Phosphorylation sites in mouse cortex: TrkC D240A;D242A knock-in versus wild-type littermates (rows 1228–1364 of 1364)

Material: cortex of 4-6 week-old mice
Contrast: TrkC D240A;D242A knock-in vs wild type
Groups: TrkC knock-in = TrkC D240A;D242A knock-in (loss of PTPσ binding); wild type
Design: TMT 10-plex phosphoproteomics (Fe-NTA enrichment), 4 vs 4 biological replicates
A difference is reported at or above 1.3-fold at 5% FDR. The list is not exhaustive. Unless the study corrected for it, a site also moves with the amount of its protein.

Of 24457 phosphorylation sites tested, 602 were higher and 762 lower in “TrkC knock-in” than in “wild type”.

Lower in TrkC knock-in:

| gene | site | accession | protein | factor |
| --- | --- | --- | --- | --- |
| Wdr37 | S24 | Q8CBE3 | WD repeat-containing protein 37 | 1.3× |
| Map4k4 | S846+S848 | P97820 | Mitogen-activated protein kinase kinase kinase kinase 4 | 1.3× |
| Mypop | S182 | Q8R4U1 | Myb-related transcription factor, partner of profilin | 1.3× |
| Luc7l2 | S313+S315 | Q7TNC4 | Putative RNA-binding protein Luc7-like 2 | 1.3× |
| Dnajc6 | S478 | Q80TZ3 | Auxilin | 1.3× |
| Ctnnd1 | S864 | P30999 | Catenin delta-1 | 1.3× |
| Begain | S540+S541 | Q68EF6 | Brain-enriched guanylate kinase-associated protein | 1.3× |
| Osbpl8 | S808 | B9EJ86 | Oxysterol-binding protein-related protein 8 | 1.3× |
| Tra2b | S95+S99 | P62996 | Transformer-2 protein homolog beta | 1.3× |
| Adra2a | S360 | Q01338 | Alpha-2A adrenergic receptor | 1.3× |
| Npm1 | S125 | Q61937 | Nucleophosmin | 1.3× |
| Cpsf7 | S191 | Q8BTV2 | Cleavage and polyadenylation specificity factor subunit 7 | 1.3× |
| Llgl1 | S672 | Q80Y17 | Lethal(2) giant larvae protein homolog 1 | 1.3× |
| Ttbk2 | S448 | Q3UVR3 | Tau-tubulin kinase 2 | 1.3× |
| Znf609 | S433 | Q8BZ47 | Zinc finger protein 609 | 1.3× |
| Efnb2 | S263+T267 | P52800 | Ephrin-B2 | 1.3× |
| Rad23b | T262 | P54728 | UV excision repair protein RAD23 homolog B | 1.3× |
| Pank1 | S11 | Q8K4K6 | Pantothenate kinase 1 | 1.3× |
| Synm | S1075+S1087 | Q70IV5 | Synemin | 1.3× |
| Cep170 | S717 | Q6A065 | Centrosomal protein of 170 kDa | 1.3× |
| Srrm3 | S330+S333+S340 | Q80WV7 | Serine/arginine repetitive matrix protein 3 | 1.3× |
| Igsf21 | S230 | Q7TNR6 | Immunoglobulin superfamily member 21 | 1.3× |
| Csde1 | S514 | Q91W50 | Cold shock domain-containing protein E1 | 1.3× |
| Rab8a | S181 | P55258 | Ras-related protein Rab-8A | 1.3× |
| Synrg | S801 | Q5SV85 | Synergin gamma | 1.3× |
| Kcnb2 | S481+S488 | A6H8H5 | Potassium voltage-gated channel subfamily B member 2 | 1.3× |
| Pkp4 | T131+S132 | Q68FH0 | Plakophilin-4 | 1.3× |
| Map2 | S283+T288 | P20357 | Microtubule-associated protein 2 | 1.3× |
| Map2 | S1800+S1803 | P20357 | Microtubule-associated protein 2 | 1.3× |
| Dnajc6 | S595 | Q80TZ3 | Auxilin | 1.3× |
| Zc3h13 | S1065 | E9Q784 | Zinc finger CCCH domain-containing protein 13 | 1.3× |
| Iqsec3 | S1055 | Q3TES0 | IQ motif and SEC7 domain-containing protein 3 | 1.3× |
| Irs2 | S303 | P81122 | Insulin receptor substrate 2 | 1.3× |
| Sorbs2 | S143 | Q3UTJ2 | Sorbin and SH3 domain-containing protein 2 | 1.3× |
| Ptdss2 | S12+S16 | Q9Z1X2 | Phosphatidylserine synthase 2 | 1.3× |
| Arhgef17 | S922 | Q80U35 | Rho guanine nucleotide exchange factor 17 | 1.3× |
| Kif1a | S416 | P33173 | Kinesin-like protein KIF1A | 1.3× |
| Trip12 | S1024 | G5E870 | E3 ubiquitin-protein ligase TRIP12 | 1.3× |
| Scn2a | S528 | B1AWN6 | Sodium channel protein type 2 subunit alpha | 1.3× |
| Fmnl2 | S196 | A2APV2 | Formin-like protein 2 | 1.3× |
| Zrsr2-ps1 | S418 | Q64707 | U2 small nuclear ribonucleoprotein auxiliary factor 35 kDa subunit-related protein 2-like | 1.3× |
| Lpin2 | S224 | Q99PI5 | Phosphatidate phosphatase LPIN2 | 1.3× |
| Pfkm | S775 | P47857 | ATP-dependent 6-phosphofructokinase, muscle type | 1.3× |
| Shroom4 | S1050 | Q1W617 | Protein Shroom4 | 1.3× |
| Cep170b | S944 | Q80U49 | Centrosomal protein of 170 kDa protein B | 1.3× |
| Adam22 | S871 | Q9R1V6 | Disintegrin and metalloproteinase domain-containing protein 22 | 1.3× |
| Nbea | S2565 | Q9EPN1 | Neurobeachin | 1.3× |
| Mical3 | S1154 | Q8CJ19 | [F-actin]-monooxygenase MICAL3 | 1.3× |
| Pcbp1 | S264 | P60335 | Poly(rC)-binding protein 1 | 1.3× |
| Chgb | S229+S237 | P16014 | Secretogranin-1 | 1.3× |
| F11r | S288 | O88792 | Junctional adhesion molecule A | 1.3× |
| Raf1 | S301 | Q99N57 | RAF proto-oncogene serine/threonine-protein kinase | 1.3× |
| Map2 | S1139+S1140+S1145 | P20357 | Microtubule-associated protein 2 | 1.3× |
| Iws1 | S666 | Q8C1D8 | Protein IWS1 homolog | 1.3× |
| Map1s | S462+S471 | Q8C052 | Microtubule-associated protein 1S | 1.3× |
| Kcnd2 | S548 | Q9Z0V2 | A-type voltage-gated potassium channel KCND2 | 1.3× |
| Atp2b4/Atp2b1 | S237 | Q6Q477 | Plasma membrane calcium-transporting ATPase 4 | 1.3× |
| Tbc1d1 | S697 | Q60949 | TBC1 domain family member 1 | 1.3× |
| Speg | T453+S463+S467 | Q62407 | Striated muscle-specific serine/threonine-protein kinase | 1.3× |
| Anapc1 | S377 | P53995 | Anaphase-promoting complex subunit 1 | 1.3× |
| Ndufv1 | S464 | Q91YT0 | NADH dehydrogenase [ubiquinone] flavoprotein 1, mitochondrial | 1.3× |
| Mfap3l | S298 | Q9D3X9 | Microfibrillar-associated protein 3-like | 1.3× |
| GOLGA7B | S16 | Q9D428 | Golgin subfamily A member 7B | 1.3× |
| Prrt3 | S799 | Q6PE13 | Proline-rich transmembrane protein 3 | 1.3× |
| Elavl4/Elavl2 | S131 | Q61701 | ELAV-like protein 4 | 1.3× |
| Fat3 | S4268 | Q8BNA6 | Protocadherin Fat 3 | 1.3× |
| Iqsec2 | S1151 | Q5DU25 | IQ motif and SEC7 domain-containing protein 2 | 1.3× |
| Uba52 | T66 | P62984 | Ubiquitin-ribosomal protein eL40 fusion protein | 1.3× |
| Eif4b | S409 | Q8BGD9 | Eukaryotic translation initiation factor 4B | 1.3× |
| Myo9b | S890 | Q9QY06 | Unconventional myosin-IXb | 1.3× |
| Srsf1 | S201+S205 | Q6PDM2 | Serine/arginine-rich splicing factor 1 | 1.3× |
| Hnrnpa1 | S286 | P49312 | Heterogeneous nuclear ribonucleoprotein A1 | 1.3× |
| Map1s | S458+S465+S471 | Q8C052 | Microtubule-associated protein 1S | 1.3× |
| Cyb5b | S80 | Q9CQX2 | Cytochrome b5 type B | 1.3× |
| Rnf123 | S709 | Q5XPI3 | E3 ubiquitin-protein ligase RNF123 | 1.3× |
| Hsp90ab1 | S532 | P11499 | Heat shock protein HSP 90-beta | 1.3× |
| Dnajb2 | S302 | Q9QYI5 | DnaJ homolog subfamily B member 2 | 1.3× |
| Mettl16 | S425 | Q9CQG2 | RNA N(6)-adenosine-methyltransferase METTL16 | 1.3× |
| Dok5 | S277 | Q91ZM9 | Docking protein 5 | 1.3× |
| Fkbp3 | S36 | Q62446 | Peptidyl-prolyl cis-trans isomerase FKBP3 | 1.3× |
| Macf1 | S25+S28 | Q9QXZ0 | Microtubule-actin cross-linking factor 1, isoforms 1/2/3/4 | 1.3× |
| Tmem132a | S938 | Q922P8 | Transmembrane protein 132A | 1.3× |
| Nipbl | S872 | Q6KCD5 | Nipped-B-like protein | 1.3× |
| Rab40b | S265 | Q8VHP8 | Ras-related protein Rab-40B | 1.3× |
| Map2 | S975 | P20357 | Microtubule-associated protein 2 | 1.3× |
| Lemd3 | S263 | Q9WU40 | Inner nuclear membrane protein Man1 | 1.3× |
| Kif21a | T1270+S1277 | Q9QXL2 | Kinesin-like protein KIF21A | 1.3× |
| Agap2 | S284 | Q3UHD9 | Arf-GAP with GTPase, ANK repeat and PH domain-containing protein 2 | 1.3× |
| Rb1cc1 | S212+S222 | Q9ESK9 | RB1-inducible coiled-coil protein 1 | 1.3× |
| Cdc42ep2 | S137+S141+S145 | Q8JZX9 | Cdc42 effector protein 2 | 1.3× |
| Htt | S623 | P42859 | Huntingtin | 1.3× |
| Ppp1r10 | S313 | Q80W00 | Serine/threonine-protein phosphatase 1 regulatory subunit 10 | 1.3× |
| Cacna1d | S1951 | Q99246 | Voltage-dependent L-type calcium channel subunit alpha-1D | 1.3× |
| Ccar1 | S348 | Q8CH18 | Cell division cycle and apoptosis regulator protein 1 | 1.3× |
| Ndrg2 | S328+T330+S332 | Q9QYG0 | Protein NDRG2 | 1.3× |
| Atg9a | S761 | Q68FE2 | Autophagy-related protein 9A | 1.3× |
| Psd3 | S1000+S1009 | Q2PFD7 | PH and SEC7 domain-containing protein 3 | 1.3× |
| Oxr1 | S402 | Q4KMM3 | Oxidation resistance protein 1 | 1.3× |
| Zc3h18 | S169 | Q0P678 | Zinc finger CCCH domain-containing protein 18 | 1.3× |
| Tacc2 | S354 | Q9JJG0 | Transforming acidic coiled-coil-containing protein 2 | 1.3× |
| Eif2ak3 | S551 | Q9Z2B5 | Eukaryotic translation initiation factor 2-alpha kinase 3 | 1.3× |
| Rnpc3 | S108 | Q3UZ01 | RNA-binding region-containing protein 3 | 1.3× |
| Epb41l3 | S456 | Q9WV92 | Band 4.1-like protein 3 | 1.3× |
| Tbc1d24 | S482 | Q3UUG6 | TBC1 domain family member 24 | 1.3× |
| Pbxip1 | S164 | Q3TVI8 | Pre-B-cell leukemia transcription factor-interacting protein 1 | 1.3× |
| Acbd5 | S206 | Q5XG73 | Acyl-CoA-binding domain-containing protein 5 | 1.3× |
| Caskin1 | T779 | Q6P9K8 | Caskin-1 | 1.3× |
| Arpp21 | S257 | Q9DCB4 | cAMP-regulated phosphoprotein 21 | 1.3× |
| Gnl1 | T48+T50 | P36916 | Guanine nucleotide-binding protein-like 1 | 1.3× |
| Got1 | S138 | P05201 | Aspartate aminotransferase, cytoplasmic | 1.3× |
| Pclo | S4580+T4583+S4598 | Q9QYX7 | Protein piccolo | 1.3× |
| Trim2 | S440 | Q9ESN6 | Tripartite motif-containing protein 2 | 1.3× |
| Sptbn1 | S2164+S2168 | Q62261 | Spectrin beta chain, non-erythrocytic 1 | 1.3× |
| Fndc3a | S213 | Q8BX90 | Fibronectin type-III domain-containing protein 3A | 1.3× |
| Ptpra | S204 | P18052 | Receptor-type tyrosine-protein phosphatase alpha | 1.3× |
| Nav3 | S1726 | Q80TN7 | Neuron navigator 3 | 1.3× |
| Thoc2 | S1486 | B1AZI6 | THO complex subunit 2 | 1.3× |
| Srek1 | S224+S228 | Q8BZX4 | Splicing regulatory glutamine/lysine-rich protein 1 | 1.3× |
| Fam169a | S614 | Q5XG69 | Soluble lamin-associated protein of 75 kDa | 1.3× |
| Kiaa1549 | S1384 | Q68FD9 | UPF0606 protein KIAA1549 | 1.3× |
| Cacnb4 | S16 | Q8R0S4 | Voltage-dependent L-type calcium channel subunit beta-4 | 1.3× |
| Tpr | S2105 | F6ZDS4 | Nucleoprotein TPR | 1.3× |
| Sptbn1 | S2177 | Q62261 | Spectrin beta chain, non-erythrocytic 1 | 1.3× |
| Gpatch8 | S327 | A2A6A1 | G patch domain-containing protein 8 | 1.3× |
| Srsf12 | S228+S232 | Q8C8K3 | Serine/arginine-rich splicing factor 12 | 1.3× |
| Ctnnd2 | T1064 | O35927 | Catenin delta-2 | 1.3× |
| Map1a | S750 | Q9QYR6 | Microtubule-associated protein 1A | 1.3× |
| Apc | S742 | Q61315 | Adenomatous polyposis coli protein | 1.3× |
| Apc | S1370 | Q61315 | Adenomatous polyposis coli protein | 1.3× |
| Snap91 | S296+S300+S303 | Q61548 | Clathrin coat assembly protein AP180 | 1.3× |
| Srrm2 | S725 | Q8BTI8 | Serine/arginine repetitive matrix protein 2 | 1.3× |
| Cdk13 | S260 | Q69ZA1 | Cyclin-dependent kinase 13 | 1.3× |
| Akap12 | S467 | Q9WTQ5 | A-kinase anchor protein 12 | 1.3× |
| Hook3 | S162 | Q8BUK6 | Protein Hook homolog 3 | 1.3× |
| Svil | S960 | Q8K4L3 | Supervillin | 1.3× |
| Matr3 | S188 | Q8K310 | Matrin-3 | 1.3× |
| Plxnc1 | S984 | Q9QZC2 | Plexin-C1 | 1.3× |